# Putative WD-repeat protein (At3g21540) in Arabidopsis thaliana

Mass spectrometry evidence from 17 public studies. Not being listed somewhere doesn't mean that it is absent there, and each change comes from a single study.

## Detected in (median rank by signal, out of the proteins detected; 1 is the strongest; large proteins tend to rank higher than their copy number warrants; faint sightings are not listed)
  leaf | #1700 of 3100 (1 study)
  mature pollen | #2000 of 3700 (1 study)
  seedling | #2800 of 6000 (2 studies, 1500 to 4100)
  cultured cells | #2300 of 3500 (3 studies, 1800 to 3900)
  root | #3800 of 7300 (2 studies, 3400 to 4100)
  whole plant | #4300 of 7600 (2 studies, 2700 to 5900)

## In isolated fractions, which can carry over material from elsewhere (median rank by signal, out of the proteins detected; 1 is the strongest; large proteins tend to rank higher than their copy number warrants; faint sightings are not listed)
  inflorescence, nuclei-enriched extract | #510 of 3200 (1 study)
  root, plasma membrane | #1200 of 4800 (1 study)
  cell suspension culture, soluble fraction | #1800 of 6000 (1 study)

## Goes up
  Arabidopsis thaliana suspension cell cultures | phosphate vs phosphate-starved | 2x (n=4)
  Arabidopsis thaliana suspension cell cultures | phosphite vs phosphate-starved | 1.9x (n=4)
  seeds of Arabidopsis thaliana accession Col-0 | imbibed (48 h) vs after-ripened seeds, monosomal fraction | 4.9x (n=3)
  seeds of Arabidopsis thaliana accession Col-0 | imbibed (48 h) vs freshly harvested seeds, polysomal fraction | 12x (n=3)
  seeds of Arabidopsis thaliana accession Cvi-0 | imbibed (48 h) vs after-ripened seeds, monosomal fraction | 2.3x (n=3)

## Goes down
  seeds of Arabidopsis thaliana accession Cvi-0 vs seeds of Arabidopsis thaliana accession Col-0 | Cvi-0 vs Col-0, imbibed seeds, monosomal fraction | 3.8x (n=3)
  seeds of Arabidopsis thaliana accession Cvi-0 vs seeds of Arabidopsis thaliana accession Col-0 | Cvi-0 vs Col-0, imbibed seeds, polysomal fraction | 3.1x (n=3)
  15-day-old Arabidopsis thaliana Col-0 seedlings grown on MS agar with 1% sucrose | cycloheximide (24 h) vs no cycloheximide (24 h), wild type | quantified only in WT 24 h (n=5)

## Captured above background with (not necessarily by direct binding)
  anti-GFP pull-downs from leaves of adult Arabidopsis thaliana plants inoculated with Pseudomonas syringae pv. tomato DC3000 hrcC- | YFP-RH3 pull-down vs untransformed control, Pst DC3000 hrcC- inoculated | quantified only in RH3 hrcC- (n=3)
  anti-GFP pull-downs from leaves of adult Arabidopsis thaliana plants inoculated with Pseudomonas syringae pv. tomato DC3000 (HopZ1a) | YFP-RH3 pull-down vs untransformed control, Pst DC3000 (HopZ1a) inoculated | quantified only in RH3 HopZ1a (n=3)
  anti-FLAG immunoprecipitates from crosslinked nuclei of Arabidopsis thaliana seedlings | VRN1-FLAG line #37 IP vs IP in wild type without the transgene | 8.4x (n=2)